**DNA-binding protein, putative, expressed (LOC_Os12g07260) in Oryza sativa**

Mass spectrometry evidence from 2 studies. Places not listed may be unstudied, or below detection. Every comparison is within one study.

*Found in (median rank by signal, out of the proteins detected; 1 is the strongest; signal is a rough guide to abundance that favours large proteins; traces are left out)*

- anther  #1100 of 2000 (1 study)
- shoot  #2000 of 4300 (1 study)
- shoot (Oryza sativa with Rhizoctonia solani)  #2100 of 4300 (1 study)